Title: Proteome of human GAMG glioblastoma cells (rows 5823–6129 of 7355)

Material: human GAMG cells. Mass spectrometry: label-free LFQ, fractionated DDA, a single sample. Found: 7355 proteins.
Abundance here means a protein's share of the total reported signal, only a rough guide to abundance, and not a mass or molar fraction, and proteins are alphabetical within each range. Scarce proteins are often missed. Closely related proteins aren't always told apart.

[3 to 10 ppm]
gene name	name
A0A2R8Y611	
A8K6D4	NAD kinase
ABHD5	1-acylglycerol-3-phosphate O-acyltransferase ABHD5
ACE	Angiotensin-converting enzyme
ACP6	Lysophosphatidic acid phosphatase type 6
ACYP2	Acylphosphatase-2
AGGF1	Angiogenic factor with G patch and FHA domains 1
AHCYL2	Adenosylhomocysteinase 3
AIRIM	AFG2-interacting ribosome maturation factor
ALG10/ALG10B	Dol-P-Glc:Glc(2)Man(9)GlcNAc(2)-PP-Dol alpha-1,2-glucosyltransferase
ALMS1	Centrosome-associated protein ALMS1
AMZ2	Archaemetzincin-2
ANKRD54	Ankyrin repeat domain-containing protein 54
ANXA13	Annexin
AP4M1	AP-4 complex subunit mu-1
APBB2	Amyloid beta precursor protein binding family B member 2
ARAP3	Arf-GAP with Rho-GAP domain, ANK repeat and PH domain-containing protein 3
ASB9	Ankyrin repeat and SOCS box protein 9
ASNSD1	
ATP11B	Phospholipid-transporting ATPase IF
ATP6	ATP synthase subunit a
B4DN17	Methenyltetrahydrofolate synthase domain-containing protein
B7Z582	Annexin
BCKDK	Branched-chain alpha-ketoacid dehydrogenase kinase
BCL2L12	Bcl-2-like protein 12
BCL3	B-cell lymphoma 3 protein
BDP1	Transcription factor TFIIIB component B'' homolog
BEND3	BEN domain-containing protein 3
BIRC5	Baculoviral IAP repeat-containing protein 5
BLTP2	Bridge-like lipid transfer protein family member 2
BMP1	Bone morphogenetic protein 1
BRAF	Serine/threonine-protein kinase B-raf
BRF1	Transcription factor IIIB 90 kDa subunit
BTBD1	BTB/POZ domain-containing protein 1
C1orf174	UPF0688 protein C1orf174
C7orf25	UPF0415 protein C7orf25
CCDC61	Centrosomal protein CCDC61
CCDC92	Coiled-coil domain-containing protein 92
CCNY	Cyclin-Y
CDKN1B	Cyclin-dependent kinase inhibitor 1B
CENATAC	Centrosomal AT-AC splicing factor
CENPI	Centromere protein I
CENPU	Centromere protein U
CEP120	Centrosomal protein of 120 kDa
CEP72	Centrosomal protein of 72 kDa
CFAP410	Cilia- and flagella-associated protein 410
CGN	Cingulin
CHPF	Chondroitin sulfate synthase 2
CLOCK	Circadian locomoter output cycles protein kaput
CMTR2	Cap-specific mRNA (nucleoside-2'-O-)-methyltransferase 2
COMMD3	COMM domain-containing protein 3
COX19	Cytochrome c oxidase assembly protein COX19
CPEB4	Cytoplasmic polyadenylation element-binding protein 4
CRACD	Capping protein-inhibiting regulator of actin dynamics
CRELD2	Protein disulfide isomerase CRELD2
CSGALNACT1	Chondroitin sulfate N-acetylgalactosaminyltransferase 1
CTNNBIP1	Beta-catenin-interacting protein 1
DCAF6	DDB1- and CUL4-associated factor 6
DEF6	Differentially expressed in FDCP 6 homolog
DENND3	DENN domain-containing protein 3
DHRS7B	Dehydrogenase/reductase SDR family member 7B
DIPK2A	Divergent protein kinase domain 2A
DOLPP1	Dolichyldiphosphatase 1
DPF3	Zinc finger protein DPF3
DSTYK	Dual serine/threonine and tyrosine protein kinase
DUS1L	tRNA-dihydrouridine(16/17) synthase [NAD(P)(+)]-like
EIF2D	Eukaryotic translation initiation factor 2D
ELK1	ETS domain-containing protein Elk-1
ENPP4	Bis(5'-adenosyl)-triphosphatase ENPP4
ETV6	Transcription factor ETV6
EZH1	Histone-lysine N-methyltransferase EZH1
F11R	Junctional adhesion molecule A
FAM111B	Serine protease FAM111B
FAM168A	Protein FAM168A
FAM193A	Protein FAM193A
FAM219A	Protein FAM219A
FBXO44	F-box protein 44
FBXO5	F-box only protein 5
FCHSD1	F-BAR and double SH3 domains protein 1
FHIP1B	FHF complex subunit HOOK-interacting protein 1B
FKBP7	Peptidyl-prolyl cis-trans isomerase FKBP7
FOSL2	Fos-related antigen 2
FOXC1	Forkhead box protein C1
GDA	Guanine deaminase
GLIPR1	Glioma pathogenesis-related protein 1
GMNN	Geminin
GNPTG	N-acetylglucosamine-1-phosphotransferase subunit gamma
GPSM1	G-protein-signaling modulator 1
GRN	Progranulin
GTF2H4	General transcription factor IIH subunit 4
GTF2H5	General transcription factor IIH subunit 5
GTPBP8	GTP-binding protein 8
GYG2	Glycogenin-2
GYPC	Glycophorin-C
H7C0C1	ATP synthase peripheral stalk subunit OSCP, mitochondrial
H7C417	CRAL-TRIO domain-containing protein
HACD1	Very-long-chain (3R)-3-hydroxyacyl-CoA dehydratase 1
HACE1	E3 ubiquitin-protein ligase HACE1
HAUS8	HAUS augmin-like complex subunit 8
HEL-S-31	non-specific serine/threonine protein kinase
HELZ	Probable helicase with zinc finger domain
HEMK2	Methyltransferase HEMK2
HERPUD2	Homocysteine-responsive endoplasmic reticulum-resident ubiquitin-like domain member 2 protein
HLCS	Biotin--protein ligase
HMGXB4	HMG domain-containing protein 4
HSD3B7	3 beta-hydroxysteroid dehydrogenase type 7
IGF1R	Insulin-like growth factor 1 receptor
INPP1	Inositol polyphosphate 1-phosphatase
IQCB1	IQ calmodulin-binding motif-containing protein 1
ITFG1	T-cell immunomodulatory protein
ITGA4	Integrin alpha-4
JADE3	Protein Jade-3
KANSL3	KAT8 regulatory NSL complex subunit 3
KAT5	Histone acetyltransferase KAT5
KAT6A	Histone acetyltransferase KAT6A
KATNB1	Katanin p80 WD40 repeat-containing subunit B1
KDM4A	Lysine-specific demethylase 4A
KDM5A	Lysine-specific demethylase 5A
KDM6A	Lysine-specific demethylase 6A
KIAA0930	Uncharacterized protein KIAA0930
KYAT1	Kynurenine--oxoglutarate transaminase 1
L3MBTL3	Lethal(3)malignant brain tumor-like protein 3
LARP1B	La-related protein 1B
LCMT2	tRNA wybutosine-synthesizing protein 4
LMBR1	Limb region 1 protein homolog
LOXL1	Lysyl oxidase homolog 1
LRRC1	Leucine-rich repeat-containing protein 1
LRRC14	Leucine-rich repeat-containing protein 14
LRRC8C	Volume-regulated anion channel subunit LRRC8C
LYST	Lysosomal-trafficking regulator
LZTR1	Leucine-zipper-like transcriptional regulator 1
MAD2L1BP	MAD2L1-binding protein
MAD2L2	Mitotic spindle assembly checkpoint protein MAD2B
MAGI3	Membrane-associated guanylate kinase, WW and PDZ domain-containing protein 3
MAN2B2	Epididymis-specific alpha-mannosidase
MARCHF6	E3 ubiquitin-protein ligase MARCHF6
MB	Myoglobin
MBLAC1	Metallo-beta-lactamase domain-containing protein 1
MBOAT2	Membrane-bound glycerophospholipid O-acyltransferase 2
MCEE	Methylmalonyl-CoA epimerase, mitochondrial
MCRS1	Microspherule protein 1
MECR	Enoyl-[acyl-carrier-protein] reductase, mitochondrial
MED10	Mediator of RNA polymerase II transcription subunit 10
MED28	Mediator of RNA polymerase II transcription subunit 28
MED4	Mediator of RNA polymerase II transcription subunit 4
MED7	Mediator of RNA polymerase II transcription subunit 7
MED9	Mediator of RNA polymerase II transcription subunit 9
METTL26	Methyltransferase-like 26
MFSD1	Lysosomal dipeptide transporter MFSD1
MFSD12	Major facilitator superfamily domain-containing protein 12
MGARP	Protein MGARP
MICOS13	MICOS complex subunit MIC13
MINDY3	Ubiquitin carboxyl-terminal hydrolase MINDY-3
MINK1	Misshapen-like kinase 1
MKRN1	E3 ubiquitin-protein ligase makorin-1
MLLT11	Protein AF1q
MMADHC	Cobalamin trafficking protein CblD
MMS22L	Protein MMS22-like
MRPS21	Small ribosomal subunit protein bS21m
MTHFR	Methylenetetrahydrofolate reductase (NADPH)
MTRES1	Mitochondrial transcription rescue factor 1
MYC	Myc proto-oncogene protein
NAT14	Probable N-acetyltransferase 14
NBEAL1	Neurobeachin-like protein 1
NCOA2	Nuclear receptor coactivator 2
NCOA6	Nuclear receptor coactivator 6
NDST1	Bifunctional heparan sulfate N-deacetylase/N-sulfotransferase 1
NEK4	Serine/threonine-protein kinase Nek4
NFATC2	Nuclear factor of activated T-cells, cytoplasmic 2
NFRKB	Nuclear factor related to kappa-B-binding protein
NFXL1	NF-X1-type zinc finger protein NFXL1
NFYA	Nuclear transcription factor Y subunit alpha
NGFR	Tumor necrosis factor receptor superfamily member 16
NKTR	NK-tumor recognition protein
NME6	Nucleoside diphosphate kinase 6
NMRAL1	NmrA-like family domain-containing protein 1
NRGN	Neurogranin
NUDT12	NAD-capped RNA hydrolase NUDT12
NXT1	NTF2-related export protein 1
OBSCN	Obscurin
OSBPL6	Oxysterol-binding protein-related protein 6
OXLD1	Oxidoreductase-like domain-containing protein 1
P2RX4	P2X purinoceptor 4
PAG1	Phosphoprotein associated with glycosphingolipid-enriched microdomains 1
PARG	Poly(ADP-ribose) glycohydrolase
PARL	Presenilin-associated rhomboid-like protein, mitochondrial
PCBD2	Pterin-4-alpha-carbinolamine dehydratase 2
PCNX3	Pecanex-like protein 3
PCOLN3	
PDCD2	Programmed cell death protein 2
PDE4B	3',5'-cyclic-AMP phosphodiesterase 4B
PEDS1	Plasmanylethanolamine desaturase 1
PHACTR2	Phosphatase and actin regulator 2
PHF8	Histone lysine demethylase PHF8
PIP5K1C	Phosphatidylinositol 4-phosphate 5-kinase type-1 gamma
PLAUR	Urokinase plasminogen activator surface receptor
PMF1	Polyamine-modulated factor 1
PNISR	Arginine/serine-rich protein PNISR
PNPLA8	Calcium-independent phospholipase A2-gamma
POC1A	POC1 centriolar protein homolog A
POGK	Pogo transposable element with KRAB domain
POLD4	DNA polymerase delta subunit 4
POLG2	DNA polymerase subunit gamma-2
POM121	Nuclear envelope pore membrane protein POM 121
POMK	Protein O-mannose kinase
POP5	Ribonuclease P/MRP protein subunit POP5
PRAG1	Inactive tyrosine-protein kinase PRAG1
PRKAB2	5'-AMP-activated protein kinase subunit beta-2
PRKD3	Serine/threonine-protein kinase D3
PRR14L	Protein PRR14L
PTGR3	Prostaglandin reductase 3
PTTG1IP	Pituitary tumor-transforming gene 1 protein-interacting protein
R3HCC1L	Coiled-coil domain-containing protein R3HCC1L
R3HDM2	R3H domain-containing protein 2
RAB3D	Ras-related protein Rab-3D
RABL2B/RABL2A	Rab-like protein 2B
RAD51AP1	RAD51-associated protein 1
RANBP10	Ran-binding protein 10
RBM47	RNA-binding protein 47
RBMS1	RNA-binding motif, single-stranded-interacting protein 1
RGL2	Ral guanine nucleotide dissociation stimulator-like 2
RGS12	Regulator of G-protein signaling 12
RGS19	Regulator of G-protein signaling 19
RLF	Zinc finger protein Rlf
RNF13	E3 ubiquitin-protein ligase RNF13
RNF216	E3 ubiquitin-protein ligase RNF216
RRAD	GTP-binding protein RAD
RUFY2	RUN and FYVE domain-containing protein 2
RUFY3	Protein RUFY3
RUNX1	Runt-related transcription factor 1
SASS6	Spindle assembly abnormal protein 6 homolog
SCOC	Short coiled-coil protein
SCRN3	Secernin-3
SEC61A2	Protein transport protein Sec61 subunit alpha isoform 2
SFT2D3	Vesicle transport protein SFT2C
SGSH	N-sulphoglucosamine sulphohydrolase
SH3D19	SH3 domain-containing protein 19
SIK3	Serine/threonine-protein kinase SIK3
SKA2	Spindle and kinetochore-associated protein 2
SLC19A1	Reduced folate transporter
SLC20A2	Sodium-dependent phosphate transporter 2
SLC25A15	Mitochondrial ornithine transporter 1
SLC2A8	Solute carrier family 2, facilitated glucose transporter member 8
SLC38A9	Neutral amino acid transporter 9
SLC41A3	Solute carrier family 41 member 3
SLC7A11	Cystine/glutamate transporter
SLC9A1	Sodium/hydrogen exchanger 1
SMYD2	N-lysine methyltransferase SMYD2
SMYD3	Histone-lysine N-methyltransferase SMYD3
SNX13	Sorting nexin-13
SNX24	Sorting nexin-24
SP110	Sp110 nuclear body protein
SPTY2D1	Protein SPT2 homolog
STAMBPL1	AMSH-like protease
STX17	Syntaxin-17
SURF1	Surfeit locus protein 1
SYDE1	Rho GTPase-activating protein SYDE1
SYNJ1	Synaptojanin-1
SZT2	KICSTOR complex protein SZT2
TAF12	Transcription initiation factor TFIID subunit 12
TBPL1	TATA box-binding protein-like 1
TECPR1	Tectonin beta-propeller repeat-containing protein 1
TIMM22	Mitochondrial import inner membrane translocase subunit Tim22
TLCD1	TLC domain-containing protein 1
TLR3	Toll-like receptor 3
TMCO3	Transmembrane and coiled-coil domain-containing protein 3
TMEM115	Transmembrane protein 115
TMEM181	Transmembrane protein 181
TNRC18	Trinucleotide repeat-containing gene 18 protein
TONSL	Tonsoku-like protein
TPRN	Taperin
TRIM27	Zinc finger protein RFP
TRMT10A	tRNA methyltransferase 10 homolog A
TRNAU1AP	tRNA selenocysteine 1-associated protein 1
TSKU	Tsukushi
TSPAN9	Tetraspanin-9
TTC33	Tetratricopeptide repeat protein 33
TTC38	Tetratricopeptide repeat protein 38
TUBGCP6	Gamma-tubulin complex component 6
TYK2	Non-receptor tyrosine-protein kinase TYK2
UBAP1	Ubiquitin-associated protein 1
UBE2F	NEDD8-conjugating enzyme UBE2F
UBL3	Ubiquitin-like protein 3
UNC119	Protein unc-119 homolog A
UPRT	Uracil phosphoribosyltransferase homolog
UQCC6	Ubiquinol-cytochrome c reductase complex assembly factor 6
USP3	Ubiquitin carboxyl-terminal hydrolase 3
UVRAG	UV radiation resistance-associated gene protein
UXT	Protein UXT
VEZT	Vezatin
WDCP	WD repeat and coiled-coil-containing protein
WDR41	WD repeat domain 41
WDR45	WD repeat domain phosphoinositide-interacting protein 4
WDR76	WD repeat-containing protein 76
WDSUB1	WD repeat, SAM and U-box domain-containing protein 1
WDTC1	WD and tetratricopeptide repeats protein 1
YAF2	YY1-associated factor 2
YBEY	Endoribonuclease YbeY
YY2	Transcription factor YY2
ZFAND2B	AN1-type zinc finger protein 2B
ZFAND3	AN1-type zinc finger protein 3
ZFTRAF1	Zinc finger TRAF-type-containing protein 1
ZMIZ2	Zinc finger MIZ domain-containing protein 2
ZNF281	Zinc finger protein 281
ZNF511	Zinc finger protein 511
ZSWIM8	Zinc finger SWIM domain-containing protein 8

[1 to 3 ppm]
symbol	protein
SLC39A6	Zinc transporter ZIP6